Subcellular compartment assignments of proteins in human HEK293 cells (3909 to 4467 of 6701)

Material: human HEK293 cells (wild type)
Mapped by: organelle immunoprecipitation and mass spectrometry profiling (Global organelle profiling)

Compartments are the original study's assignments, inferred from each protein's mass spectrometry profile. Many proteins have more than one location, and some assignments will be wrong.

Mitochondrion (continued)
Gene name,Protein,Note
SLC25A11,Mitochondrial 2-oxoglutarate/malate carrier protein,
SLC25A12,"Electrogenic aspartate/glutamate antiporter SLC25A12, mitochondrial",
SLC25A13,"Electrogenic aspartate/glutamate antiporter SLC25A13, mitochondrial",
SLC25A14,Brain mitochondrial carrier protein 1,
SLC25A15,Mitochondrial ornithine transporter 1,
SLC25A19,Mitochondrial thiamine pyrophosphate carrier,
SLC25A20,Mitochondrial carnitine/acylcarnitine carrier protein,
SLC25A21,Mitochondrial 2-oxodicarboxylate carrier,
SLC25A22,Mitochondrial glutamate carrier 1,
SLC25A24,Mitochondrial adenyl nucleotide antiporter SLC25A24,
SLC25A25,Mitochondrial adenyl nucleotide antiporter SLC25A25,
SLC25A28,Mitoferrin-2,
SLC25A29,Mitochondrial basic amino acids transporter,
SLC25A3,Solute carrier family 25 member 3,
SLC25A30,Kidney mitochondrial carrier protein 1,
SLC25A32,Solute carrier family 25 member 32,
SLC25A36,Solute carrier family 25 member 36,
SLC25A4,ADP/ATP translocase 1,
SLC25A40,Mitochondrial glutathione transporter SLC25A40,
SLC25A46,Mitochondrial outer membrane protein SLC25A46,
SLC25A5,ADP/ATP translocase 2,
SLC25A6,ADP/ATP translocase 3,
SLC30A9,"Proton-coupled zinc antiporter SLC30A9, mitochondrial",
SLC35A4,SLC35A4 upstream open reading frame protein,
SLIRP,"SRA stem-loop-interacting RNA-binding protein, mitochondrial",
SMIM12,Small integral membrane protein 12,UniProt's location: membrane
SMIM20,Small integral membrane protein 20,
SMIM26,Small integral membrane protein 26,
SMIM8,Small integral membrane protein 8,UniProt's location: membrane
SOD2,"Superoxide dismutase [Mn], mitochondrial",
SPG7,Mitochondrial inner membrane m-AAA protease component paraplegin,
SPR,Sepiapterin reductase,UniProt's location: cytoplasm
SPRYD4,SPRY domain-containing protein 4,
SSBP1,"Single-stranded DNA-binding protein, mitochondrial",
STOML2,"Stomatin-like protein 2, mitochondrial",
SUCLA2,"Succinate--CoA ligase [ADP-forming] subunit beta, mitochondrial",
SUCLG1,"Succinate--CoA ligase [ADP/GDP-forming] subunit alpha, mitochondrial",
SUCLG2,"Succinate--CoA ligase [GDP-forming] subunit beta, mitochondrial",
SUGCT,Succinyl-CoA:glutarate CoA-transferase,
SUPV3L1,"ATP-dependent RNA helicase SUPV3L1, mitochondrial",
SURF1,Surfeit locus protein 1,
SYNJ2BP-COX16,"Cytochrome c oxidase assembly protein COX16 homolog, mitochondrial",
TACO1,Translational activator of cytochrome c oxidase 1,
TAFAZZIN,Tafazzin,
TAMM41,"Phosphatidate cytidylyltransferase, mitochondrial",
TARS2,"Threonine--tRNA ligase, mitochondrial",
TBRG4,FAST kinase domain-containing protein 4,
TDRKH,Tudor and KH domain-containing protein,
TEFM,"Transcription elongation factor, mitochondrial",
TFAM,"Transcription factor A, mitochondrial",
TFB1M,"Dimethyladenosine transferase 1, mitochondrial",
TFB2M,"Dimethyladenosine transferase 2, mitochondrial",
THEM4,Acyl-coenzyme A thioesterase THEM4,
THG1L,Probable tRNA(His) guanylyltransferase,
THNSL1,Threonine synthase-like 1,
TIMM10,Mitochondrial import inner membrane translocase subunit Tim10,
TIMM10B,Mitochondrial import inner membrane translocase subunit Tim10 B,
TIMM13,Mitochondrial import inner membrane translocase subunit Tim13,
TIMM17A,Mitochondrial import inner membrane translocase subunit Tim17-A,
TIMM17B,Mitochondrial import inner membrane translocase subunit Tim17-B,
TIMM21,Mitochondrial import inner membrane translocase subunit Tim21,
TIMM22,Mitochondrial import inner membrane translocase subunit Tim22,
TIMM23,Mitochondrial import inner membrane translocase subunit Tim23,
TIMM29,Mitochondrial import inner membrane translocase subunit Tim29,
TIMM44,Mitochondrial import inner membrane translocase subunit TIM44,
TIMM50,Mitochondrial import inner membrane translocase subunit TIM50,
TIMM8A,Mitochondrial import inner membrane translocase subunit Tim8 A,
TIMM8B,Mitochondrial import inner membrane translocase subunit Tim8 B,
TIMM9,Mitochondrial import inner membrane translocase subunit Tim9,
TIMMDC1,"Complex I assembly factor TIMMDC1, mitochondrial",
TMEM11,"Transmembrane protein 11, mitochondrial",
TMEM126A,Transmembrane protein 126A,
TMEM126B,"Complex I assembly factor TMEM126B, mitochondrial",
TMEM160,Transmembrane protein 160,
TMEM177,Transmembrane protein 177,
TMEM242,Transmembrane protein 242,
TMEM65,Transmembrane protein 65,
TMEM70,"Transmembrane protein 70, mitochondrial",
TMLHE,"Trimethyllysine dioxygenase, mitochondrial",
TOMM20,Mitochondrial import receptor subunit TOM20 homolog,
TOMM22,Mitochondrial import receptor subunit TOM22 homolog,
TOMM40,Mitochondrial import receptor subunit TOM40 homolog,
TOMM5,Mitochondrial import receptor subunit TOM5 homolog,
TOMM6,Mitochondrial import receptor subunit TOM6 homolog,
TOMM7,Mitochondrial import receptor subunit TOM7 homolog,
TOMM70,Mitochondrial import receptor subunit TOM70,
TOP1MT,"DNA topoisomerase I, mitochondrial",
TOP3A,DNA topoisomerase 3-alpha,
TRABD,TraB domain-containing protein,
TRAP1,"Heat shock protein 75 kDa, mitochondrial",
TRIAP1,TP53-regulated inhibitor of apoptosis 1,
TRIO,Triple functional domain protein,UniProt's location: cytoplasm and cell projection
TRIT1,tRNA dimethylallyltransferase,
TRMT1,tRNA (guanine(26)-N(2))-dimethyltransferase,
TRMT10C,tRNA methyltransferase 10 homolog C,
TRMT11,tRNA (guanine(10)-N(2))-methyltransferase TRMT11,UniProt's location: cytoplasm
TRMT2B,tRNA (uracil-5-)-methyltransferase homolog B,
TRMT5,tRNA (guanine(37)-N(1))-methyltransferase,
TRMT61B,"tRNA (adenine(58)-N(1))-methyltransferase, mitochondrial",
TRMU,Mitochondrial tRNA-specific 2-thiouridylase 1,
TRNT1,"CCA tRNA nucleotidyltransferase 1, mitochondrial",
TRRAP,Transformation/transcription domain associated protein,
TRUB1,Pseudouridylate synthase TRUB1,UniProt's location: nucleus and cytoplasm
TRUB2,"Pseudouridylate synthase TRUB2, mitochondrial",
TSFM,"Elongation factor Ts, mitochondrial",
TSPO,Translocator protein,
TST,Thiosulfate sulfurtransferase,
TTC19,"Tetratricopeptide repeat protein 19, mitochondrial",
TUFM,"Elongation factor Tu, mitochondrial",
TWNK,Twinkle mtDNA helicase,
TXN2,"Thioredoxin, mitochondrial",
TXNRD2,"Thioredoxin reductase 2, mitochondrial",
UQCC1,Ubiquinol-cytochrome c reductase complex assembly factor 1,
UQCC2,Ubiquinol-cytochrome c reductase complex assembly factor 2,
UQCC3,Ubiquinol-cytochrome-c reductase complex assembly factor 3,
UQCC4,Ubiquinol-cytochrome c reductase complex assembly factor 4,
UQCC5,Ubiquinol-cytochrome c reductase complex assembly factor 5,
UQCC6,Ubiquinol-cytochrome c reductase complex assembly factor 6,
UQCR10,Cytochrome b-c1 complex subunit 9,
UQCR11,Cytochrome b-c1 complex subunit 10,
UQCRB,Cytochrome b-c1 complex subunit 7,
UQCRC1,"Cytochrome b-c1 complex subunit 1, mitochondrial",
UQCRC2,"Cytochrome b-c1 complex subunit 2, mitochondrial",
UQCRFS1/UQCRFS1P1,"Cytochrome b-c1 complex subunit Rieske, mitochondrial",
UQCRH/UQCRHL,"Cytochrome b-c1 complex subunit 6, mitochondrial",
UQCRQ,Cytochrome b-c1 complex subunit 8,
USP30,Ubiquitin carboxyl-terminal hydrolase 30,
VARS2,"Valine--tRNA ligase, mitochondrial",
VDAC1,Non-selective voltage-gated ion channel VDAC1,
VDAC2,Non-selective voltage-gated ion channel VDAC2,
VDAC3,Non-selective voltage-gated ion channel VDAC3,
VPS13A,Intermembrane lipid transfer protein VPS13A,
VWA8,von Willebrand factor A domain-containing protein 8,
WARS2,"Tryptophan--tRNA ligase, mitochondrial",
XPNPEP3,Xaa-Pro aminopeptidase 3,
YARS2,"Tyrosine--tRNA ligase, mitochondrial",
YBEY,Endoribonuclease YbeY,UniProt's location: nucleus
YME1L1,ATP-dependent zinc metalloprotease YME1L1,
ZNF142,Zinc finger protein 142,UniProt's location: nucleus

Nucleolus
Gene,Description,Note
AATF,Protein AATF,
ABT1,Activator of basal transcription 1,
ALKBH5,RNA demethylase ALKBH5,
ANKRD26,Ankyrin repeat domain-containing protein 26,
ASPM,Abnormal spindle-like microcephaly-associated protein,
B4DUT2,Protein KRI1 homolog,
BLM,RecQ-like DNA helicase BLM,
BMS1,Ribosome biogenesis protein BMS1 homolog,
BOP1,Ribosome biogenesis protein BOP1,
BRIX1,Ribosome biogenesis protein BRX1 homolog,
C11orf98,Uncharacterized protein C11orf98,
C18orf21,UPF0711 protein C18orf21,
C19orf53,Leydig cell tumor 10 kDa protein homolog,
CCDC86,Coiled-coil domain-containing protein 86,
CCDC97,Coiled-coil domain-containing protein 97,
CCNK,Cyclin-K,
CEBPZ,CCAAT/enhancer-binding protein zeta,
CEP295,Centrosomal protein of 295 kDa,UniProt's location: cytoplasm and cytoskeleton
CGGBP1,CGG triplet repeat-binding protein 1,
CIR1,Corepressor interacting with RBPJ 1,
CMAS,N-acylneuraminate cytidylyltransferase,
CUSTOS,Protein CUSTOS,
DCAF13,DDB1- and CUL4-associated factor 13,
DDX10,Probable ATP-dependent RNA helicase DDX10,
DDX18,ATP-dependent RNA helicase DDX18,
DDX21,Nucleolar RNA helicase 2,
DDX24,ATP-dependent RNA helicase DDX24,
DDX27,Probable ATP-dependent RNA helicase DDX27,
DDX31,ATP-dependent DNA helicase DDX31,
DDX49,Probable ATP-dependent RNA helicase DDX49,
DDX50,ATP-dependent RNA helicase DDX50,
DDX51,ATP-dependent RNA helicase DDX51,
DDX52,Probable ATP-dependent RNA helicase DDX52,
DDX54,ATP-dependent RNA helicase DDX54,
DDX55,ATP-dependent RNA helicase DDX55,
DDX56,Probable ATP-dependent RNA helicase DDX56,
DGCR8,Microprocessor complex subunit DGCR8,
DHX37,Probable ATP-dependent RNA helicase DHX37,
DHX8,ATP-dependent RNA helicase DHX8,
DIMT1,Dimethyladenosine transferase,
DKC1,H/ACA ribonucleoprotein complex subunit DKC1,
DKFZp762F2011,RNA helicase,
DNTTIP2,Deoxynucleotidyltransferase terminal interacting protein 2,
DROSHA,Ribonuclease 3,
EBNA1BP2,Probable rRNA-processing protein EBP2,
ECT2,Protein ECT2,
ELOA,Elongin-A,
EMG1,Ribosomal RNA small subunit methyltransferase NEP1,
ERCC3,General transcription and DNA repair factor IIH helicase/translocase subunit XPB,
ESF1,ESF1 homolog,
ETV3,ETS translocation variant 3,
EXOSC1,Exosome complex component CSL4,
EXOSC10,Exosome complex component 10,
EXOSC8,Exosome complex component RRP43,
EZH2,Histone-lysine N-methyltransferase EZH2,
FBXO28,F-box only protein 28,
FSAF1,40S small subunit processome assembly factor 1,
FTSJ3,pre-rRNA 2'-O-ribose RNA methyltransferase FTSJ3,
GEN1,Flap endonuclease GEN homolog 1,
GNL2,Nucleolar GTP-binding protein 2,
GNL3,Guanine nucleotide-binding protein-like 3,
GPATCH4,G patch domain-containing protein 4,
GTF2H1,General transcription factor IIH subunit 1,
GTPBP4,GTP-binding protein 4,
GTSE1,G2 and S phase-expressed protein 1,UniProt's location: cytoplasm and cytoskeleton
H1-10,Histone H1.10,
HASPIN,Serine/threonine-protein kinase haspin,
HEATR1,HEAT repeat-containing protein 1,
IMP3,U3 small nucleolar ribonucleoprotein protein IMP3,
IMP4,U3 small nucleolar ribonucleoprotein protein IMP4,
ISG20L2,Interferon-stimulated 20 kDa exonuclease-like 2,
KDM4D,Lysine-specific demethylase 4D,
KIFC1,Kinesin-like protein KIFC1,
KNOP1,Lysine-rich nucleolar protein 1,
KRI1,Protein KRI1 homolog,
KRR1,KRR1 small subunit processome component homolog,
LARP7,La-related protein 7,
LLPH,Protein LLP homolog,
LYAR,Cell growth-regulating nucleolar protein,
MAK16,Protein MAK16 homolog,
MAP3K20,Mitogen-activated protein kinase kinase kinase 20,
MEPCE,7SK snRNA methylphosphate capping enzyme,
MPHOSPH10,U3 small nucleolar ribonucleoprotein protein MPP10,
MRGBP,MRG/MORF4L-binding protein,
MTF2,Metal-response element-binding transcription factor 2,
MYBBP1A,Myb-binding protein 1A,
NGDN,Neuroguidin,
NIFK,MKI67 FHA domain-interacting nucleolar phosphoprotein,
NIP7,60S ribosome subunit biogenesis protein NIP7 homolog,
NKRF,NF-kappa-B-repressing factor,
NOC2L,Nucleolar complex protein 2 homolog,
NOC3L,Nucleolar complex protein 3 homolog,
NOC4L,Nucleolar complex protein 4 homolog,
NOL10,Nucleolar protein 10,
NOL12,Nucleolar protein 12,
NOL6,Nucleolar protein 6,
NOL7,U3 small nucleolar RNA-associated protein NOL7,
NOL8,Nucleolar protein 8,
NOLC1,Nucleolar and coiled-body phosphoprotein 1,
NOM1,Nucleolar MIF4G domain-containing protein 1,
NOP10,H/ACA ribonucleoprotein complex subunit 3,
NOP14,Nucleolar protein 14,
NOP16,Nucleolar protein 16,
NOP2,28S rRNA (cytosine(4447)-C(5))-methyltransferase,
NOP53,Ribosome biogenesis protein NOP53,
NOP56,Nucleolar protein 56,
NOP58,Nucleolar protein 58,
NOP9,Nucleolar protein 9,
NSA2,Ribosome biogenesis protein NSA2 homolog,
NVL,Nuclear valosin-containing protein-like,
PAK1IP1,p21-activated protein kinase-interacting protein 1,
PARN,Poly(A)-specific ribonuclease PARN,
PATZ1,"POZ-, AT hook-, and zinc finger-containing protein 1",
PDCD11,Protein RRP5 homolog,
PES1,Pescadillo homolog,
PHF10,PHD finger protein 10,
PHF3,PHD finger protein 3,
PIAS1,E3 SUMO-protein ligase PIAS1,
PINX1,PIN2/TERF1-interacting telomerase inhibitor 1,
PITX2,Pituitary homeobox 2,
PNMA8A,Paraneoplastic antigen-like protein 8A,
PNO1,RNA-binding protein PNO1,
POLR1A,DNA-directed RNA polymerase I subunit RPA1,
POLR1B,DNA-directed RNA polymerase I subunit RPA2,
POLR1E,DNA-directed RNA polymerase I subunit RPA49,
POLR1F,DNA-directed RNA polymerase I subunit RPA43,
POLR1H,DNA-directed RNA polymerase I subunit RPA12,
POP1,Ribonucleases P/MRP protein subunit POP1,
PRP4K,Serine/threonine-protein kinase PRP4 homolog,
PRPF3,U4/U6 small nuclear ribonucleoprotein Prp3,
PUM3,Pumilio homolog 3,
RBBP6,E3 ubiquitin-protein ligase RBBP6,
RBM15B,Putative RNA-binding protein 15B,
RBM19,Probable RNA-binding protein 19,
RBM25,RNA-binding protein 25,
RBM28,RNA-binding protein 28,
RBM34,RNA-binding protein 34,
RCL1,RNA 3'-terminal phosphate cyclase-like protein,
RECQL5,ATP-dependent DNA helicase Q5,
REXO4,RNA exonuclease 4,
RPF1,Ribosome production factor 1,
RPF2,Ribosome production factor 2 homolog,
RPL7L1,Ribosomal protein uL30-like,
RPS19BP1,Active regulator of SIRT1,
RRP1,Ribosomal RNA processing protein 1 homolog A,
RRP12,RRP12-like protein,
RRP15,RRP15-like protein,
RRP1B,Ribosomal RNA processing protein 1 homolog B,
RRP7A,Ribosomal RNA-processing protein 7 homolog A,
RRP8,Ribosomal RNA-processing protein 8,
RRP9,U3 small nucleolar RNA-interacting protein 2,
RRS1,Ribosome biogenesis regulatory protein homolog,
RSBN1L,Lysine-specific demethylase RSBN1L,
RSL1D1,Ribosomal L1 domain-containing protein 1,
SART1,U4/U6.U5 tri-snRNP-associated protein 1,
SCAF1,"Splicing factor, arginine/serine-rich 19",
SECISBP2,Selenocysteine insertion sequence-binding protein 2,
SENP1,Sentrin-specific protease 1,
SINHCAF,SIN3-HDAC complex-associated factor,
SLBP,Histone RNA hairpin-binding protein,
SLU7,Pre-mRNA-splicing factor SLU7,
SMG8,Nonsense-mediated mRNA decay factor SMG8,
SNU13,"NHP2 non-histone chromosome protein 2-like 1 (S. cerevisiae), isoform CRA_b",
SPATS2,Spermatogenesis-associated serine-rich protein 2,UniProt's location: cytoplasm
SRFBP1,Serum response factor-binding protein 1,UniProt's location: cytoplasm and perinuclear region
SRPK1,SRSF protein kinase 1,
SRPK2,SRSF protein kinase 2,
SURF6,Surfeit locus protein 6,
TAF10,Transcription initiation factor TFIID subunit 10,
TAF2,TATA-box binding protein associated factor 2,
TAF8,Transcription initiation factor TFIID subunit 8,
TBL3,Transducin beta-like protein 3,
TCOF1,Treacle ribosome biogenesis factor 1,
TNRC6B,Trinucleotide repeat-containing gene 6B protein,UniProt's location: cytoplasm and p-body
TOE1,Target of EGR1 protein 1,
TRMT1L,tRNA (guanine(27)-N(2))-dimethyltransferase,
TTF1,Transcription termination factor 1,
TXNL4A,Thioredoxin-like protein 4A,
URB1,Nucleolar pre-ribosomal-associated protein 1,
URB2,Unhealthy ribosome biogenesis protein 2 homolog,
USP16,Ubiquitin carboxyl-terminal hydrolase 16,
USP36,Ubiquitin carboxyl-terminal hydrolase 36,
UTP11,Probable U3 small nucleolar RNA-associated protein 11,
UTP14A,U3 small nucleolar RNA-associated protein 14 homolog A,
UTP15,U3 small nucleolar RNA-associated protein 15 homolog,
UTP18,U3 small nucleolar RNA-associated protein 18 homolog,
UTP20,Small subunit processome component 20 homolog,
UTP23,rRNA-processing protein UTP23 homolog,
UTP25,U3 small nucleolar RNA-associated protein 25 homolog,
UTP3,Something about silencing protein 10,
UTP4,U3 small nucleolar RNA-associated protein 4 homolog,
UTP6,U3 small nucleolar RNA-associated protein 6 homolog,
WDR12,Ribosome biogenesis protein WDR12,
WDR3,WD repeat-containing protein 3,
WDR36,WD repeat-containing protein 36,
WDR43,WD repeat-containing protein 43,
WDR46,WD repeat-containing protein 46,
WDR74,WD repeat-containing protein 74,
ZC3H8,Zinc finger CCCH domain-containing protein 8,
ZCCHC7,Zinc finger CCHC domain-containing protein 7,
ZCCHC9,Zinc finger CCHC domain-containing protein 9,
ZGPAT,Zinc finger CCCH-type with G patch domain-containing protein,
ZNF106,Zinc finger protein 106,

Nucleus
Id,Name,Note
A0A1W2PRB8,Cofactor required for Sp1 transcriptional activation subunit 6,
A8K124,"cDNA FLJ76213, highly similar to Homo sapiens suppressor of hairy wing homolog 4 (Drosophila) (SUHW4), transcript variant 2, mRNA",
A8K2F4,cDNA FLJ75620,
A8K3Y5,Cell growth-regulating nucleolar protein,
A8K4A2,"cDNA FLJ76153, highly similar to Homo sapiens potassium channel tetramerisation domain containing 18 (KCTD18), mRNA",
A8K5B6,Helicase-like transcription factor,
A8K5I9,"cDNA FLJ77289, highly similar to Homo sapiens zinc finger, SWIM domain containing 1 (ZSWIM1), mRNA",
ACD,Adrenocortical dysplasia protein homolog,
ACIN1,Apoptotic chromatin condensation inducer 1,
ACTL6A,Actin-like protein 6A,
ACTR6,Actin-related protein 6,
ADAR,Double-stranded RNA-specific adenosine deaminase,
ADNP,Activity-dependent neuroprotector homeobox protein,
ADNP2,Activity-dependent neuroprotector homeobox protein 2,
AFF1,AF4/FMR2 family member 1,
AFF4,AF4/FMR2 family member 4,
AFG2B,ATPase family gene 2 protein homolog B,
AHCTF1,Protein ELYS,
AHDC1,Transcription factor Gibbin,
AHI1,Jouberin,UniProt's location: cytoplasm and cytoskeleton
AKAP17A,A-kinase anchor protein 17A,
AKAP8,A-kinase anchor protein 8,
AKAP8L,A-kinase anchor protein 8-like,
ALKBH2,DNA oxidative demethylase ALKBH2,
ALX1,ALX homeobox protein 1,
ALYREF,Aly/REF export factor,
ANAPC16,Anaphase-promoting complex subunit 16,
ANAPC4,Anaphase-promoting complex subunit 4,
ANAPC7,Anaphase-promoting complex subunit 7,
ANKRD11,Ankyrin repeat domain-containing protein 11,
API5,Apoptosis inhibitor 5,
APTX,Aprataxin,
AQR,RNA helicase aquarius,
ARGLU1,Arginine and glutamate-rich protein 1,
ARHGAP11A,Rho GTPase-activating protein 11A,
ARID1A,AT-rich interactive domain-containing protein 1A,
ARID1B,AT-rich interactive domain-containing protein 1B,
ARID2,AT-rich interactive domain-containing protein 2,
ARID3A,AT-rich interactive domain-containing protein 3A,
ARID3B,AT-rich interactive domain-containing protein 3B,
ARID4A,AT-rich interactive domain-containing protein 4A,
ARID4B,AT-rich interactive domain-containing protein 4B,
ARID5B,AT-rich interactive domain-containing protein 5B,
ASH1L,Histone-lysine N-methyltransferase ASH1L,
ASH2L,Set1/Ash2 histone methyltransferase complex subunit ASH2,
ASTE1,Single-strand DNA endonuclease ASTE1,
ASXL1,Polycomb group protein ASXL1,
ASXL2,Putative Polycomb group protein ASXL2,
ATAD2,ATPase family AAA domain-containing protein 2,
ATAD2B,ATPase family AAA domain-containing protein 2B,
ATAD5,ATPase family AAA domain-containing protein 5,
ATAT1,Alpha-tubulin N-acetyltransferase 1,UniProt's location: cytoplasm and membrane
ATF1,Cyclic AMP-dependent transcription factor ATF-1,
ATF2,Cyclic AMP-dependent transcription factor ATF-2,
ATF3,Cyclic AMP-dependent transcription factor ATF-3,
ATF7,Cyclic AMP-dependent transcription factor ATF-7,
ATM,Serine-protein kinase ATM,
ATP23,Mitochondrial inner membrane protease ATP23 homolog,
ATR,Serine/threonine-protein kinase ATR,
ATRX,Transcriptional regulator ATRX,
ATXN7,Ataxin-7,
ATXN7L2,Ataxin-7-like protein 2,
ATXN7L3,Ataxin-7-like protein 3,
AURKA,Aurora kinase A,UniProt's location: cytoplasm and cytoskeleton
AURKB,non-specific serine/threonine protein kinase,
B2R5U7,CCAAT/enhancer-binding protein zeta,
B2RAV0,KAT8 regulatory NSL complex subunit 3,
B2RD09,28S rRNA (cytosine-C(5))-methyltransferase,
B3KMG8,"cDNA FLJ10953 fis, clone PLACE1000380, highly similar to Zinc finger CCCH domain-containing protein 13",
B3KMV1,Tubulin delta chain,
B3KPC1,Protein pelota homolog,
B3KQX0,"cDNA FLJ33228 fis, clone ASTRO2001122, highly similar to Zinc finger protein 64, isoforms 1 and 2",
B3KRJ9,Splicing regulatory glutamine/lysine-rich protein 1,
B4DH52,General transcription factor II-I,
B4DLF8,"cDNA FLJ60295, highly similar to Retinoblastoma-binding protein 5",
B4DMS5,KRR-R motif-containing protein 1,
B4DN80,Peptidyl-prolyl cis-trans isomerase,
B4DNX8,B-cell CLL/lymphoma 9 protein,
B4DQZ5,"cDNA FLJ51634, highly similar to Integrator complex subunit 2",
B4DVM9,[histone H3]-trimethyl-L-lysine(4) demethylase,
B4DYZ1,ATP-dependent RNA helicase,
B4E0X8,Far upstream element-binding protein 1,
B7Z6D1,DNA-directed RNA polymerase II subunit RPB3,
B9D2,B9 domain-containing protein 2,
BACC1,BPTF-associated chromatin complex component 1,
BAHD1,Bromo adjacent homology domain-containing 1 protein,
BANP,Protein BANP,
BAP1,Ubiquitin carboxyl-terminal hydrolase BAP1,
BARD1,BRCA1-associated RING domain protein 1,
BAZ1A,Bromodomain adjacent to zinc finger domain protein 1A,
BAZ1B,Tyrosine-protein kinase BAZ1B,
BAZ2A,Bromodomain adjacent to zinc finger domain protein 2A,
BAZ2B,Bromodomain adjacent to zinc finger domain 2B,
BBX,HMG box transcription factor BBX,
BCAS2,Pre-mRNA-splicing factor SPF27,
BCL11A,BCL11 transcription factor A,
BCL2L2-PABPN1,Bcl-2-like protein 2,
BCL7B,B-cell CLL/lymphoma 7 protein family member B,
BCL7C,B-cell CLL/lymphoma 7 protein family member C,
BCLAF1,BCL2 associated transcription factor 1,
BCOR,BCL-6 corepressor,
BCORL1,BCL-6 corepressor-like protein 1,
BDP1,Transcription factor TFIIIB component B'' homolog,
BEND3,BEN domain-containing protein 3,
BICRA,BRD4-interacting chromatin-remodeling complex-associated protein,
BICRAL,BRD4-interacting chromatin-remodeling complex-associated protein-like,
BIRC5,Baculoviral IAP repeat-containing protein 5,
BOD1L1,Biorientation of chromosomes in cell division protein 1-like 1,
BPTF,Bromodomain PHD finger transcription factor,
BRCA1,Breast cancer type 1 susceptibility protein,
BRD1,Bromodomain-containing protein 1,
BRD2,Bromodomain-containing protein 2,
BRD3,Bromodomain-containing protein 3,
BRD4,Bromodomain-containing protein 4,
BRD8,Bromodomain-containing protein 8,
BRD9,Bromodomain-containing protein 9,
BRMS1,Breast cancer metastasis-suppressor 1,
BRMS1L,Breast cancer metastasis-suppressor 1-like protein,
BRPF1,Peregrin,
BRPF3,Bromodomain and PHD finger-containing protein 3,
BRWD1,Bromodomain and WD repeat-containing protein 1,
BTAF1,TATA-binding protein-associated factor 172,
BUD31,Protein BUD31 homolog,
BYSL,Bystin,
C10orf12,C10orf12 protein,
C16orf87,UPF0547 protein C16orf87,
C19orf47,Uncharacterized protein C19orf47,
C1orf174,UPF0688 protein C1orf174,
C2orf49,Ashwin,
C2orf72,Uncharacterized protein C2orf72,
C3orf38,Uncharacterized protein C3orf38,
C5orf24,UPF0461 protein C5orf24,
C6ZRK4,TCF7L2 isoform pFC8A_TCF7L2_H2_ex3-11-12-13-14,
C8orf33,UPF0488 protein C8orf33,
CAAP1,Caspase activity and apoptosis inhibitor 1,
CABIN1,Calcineurin-binding protein cabin-1,
CACNB2,Voltage-dependent L-type calcium channel subunit beta-2,UniProt's location: cell membrane and sarcolemma
CACTIN,Splicing factor Cactin,
CAMSAP1,Calmodulin-regulated spectrin-associated protein 1,UniProt's location: cytoplasm and cytoskeleton
CAPN14,Calpain-14,
CASKIN1,Caskin-1,UniProt's location: cytoplasm
CASP8AP2,CASP8-associated protein 2,
CASZ1,Zinc finger protein castor homolog 1,
CBX1,Chromobox protein homolog 1,
CBX2,Chromobox protein homolog 2,
CBX3,Chromobox protein homolog 3,
CBX4,E3 SUMO-protein ligase CBX4,
CBX5,Chromobox protein homolog 5,
CBX8,Chromobox protein homolog 8,
CC2D2A,Coiled-coil and C2 domain-containing protein 2A,UniProt's location: cytoplasm and cytoskeleton
CCAR1,Cell division cycle and apoptosis regulator protein 1,UniProt's location: cytoplasm and perinuclear region
CCAR2,Cell cycle and apoptosis regulator protein 2,
CCDC106,Coiled-coil domain-containing protein 106,
CCDC12,Coiled-coil domain-containing protein 12,
CCDC137,Coiled-coil domain-containing protein 137,
CCDC28A,Coiled-coil domain-containing protein 28A,
CCDC59,Thyroid transcription factor 1-associated protein 26,
CCDC7,Coiled-coil domain-containing protein 7,
CCDC71,Coiled-coil domain-containing protein 71,
CCNH,Cyclin-H,
CCNQ,Cyclin-Q,
CCNT1,Cyclin-T1,
CCNT2,Cyclin-T2,
CCSAP,"Centriole, cilia and spindle-associated protein",UniProt's location: cytoplasm and cytoskeleton
CD2BP2,CD2 antigen cytoplasmic tail-binding protein 2,
CD3EAP,DNA-directed RNA polymerase I subunit RPA34,
CDC16,Cell division cycle protein 16 homolog,UniProt's location: cytoplasm and cytoskeleton
CDC20,Cell division cycle protein 20 homolog,
CDC23,Cell division cycle protein 23 homolog,
CDC27,Cell division cycle protein 27 homolog,
CDC40,Pre-mRNA-processing factor 17,
CDC5L,Cell division cycle 5-like protein,
CDC6,Cell division control protein 6 homolog,
CDC7,Cell division cycle 7-related protein kinase,
CDC73,Parafibromin,
CDCA2,Cell division cycle-associated protein 2,
CDCA5,Sororin,
CDCA7,Cell division cycle-associated protein 7,
CDCA7L,Cell division cycle-associated 7-like protein,
CDCA8,Borealin,
CDK11B,Cyclin-dependent kinase 11B,
CDK12,Cyclin-dependent kinase 12,
CDK2AP1/CDK2AP2,Cyclin-dependent kinase 2-associated protein 1,
CDK7,Cyclin-dependent kinase 7,
CDK8,Cyclin-dependent kinase 8,
CDK9,Cyclin-dependent kinase 9,
CDKN2AIP,CDKN2A-interacting protein,
CDO1,Cysteine dioxygenase type 1,
CDT1,DNA replication factor Cdt1,
CDX2,Homeobox protein miniCDX2 variant,
CDYL,Chromodomain Y-like protein,
CEBPB,CCAAT/enhancer-binding protein beta,
CEBPG,CCAAT/enhancer-binding protein gamma,
CECR2,Chromatin remodeling regulator CECR2,
CELF1,CUGBP Elav-like family member 1,
CENATAC,Centrosomal AT-AC splicing factor,UniProt's location: cytoplasm and cytoskeleton
CENPB,Major centromere autoantigen B,
CENPC,Centromere protein C,
CENPH,Centromere protein H,
CENPK,Centromere protein K,
CENPL,Centromere protein L,
CENPN,Centromere protein N,
CENPO,Centromere protein O,
CENPP,Centromere protein P,
CENPQ,Centromere protein Q,
CENPS,Centromere protein S,
CENPT,Centromere protein T,
CENPV,Centromere protein V,
CENPX,Centromere protein X,
CEP162,Centrosomal protein of 162 kDa,
CEP164,Centrosomal protein of 164 kDa,
CEP55,Centrosomal protein of 55 kDa,UniProt's location: cytoplasm and cytoskeleton
CHAF1A,Chromatin assembly factor 1 subunit A,
CHAF1B,Chromatin assembly factor 1 subunit B,
CHAMP1,Chromosome alignment-maintaining phosphoprotein 1,
CHD1,Chromodomain-helicase-DNA-binding protein 1,
CHD2,Chromodomain-helicase-DNA-binding protein 2,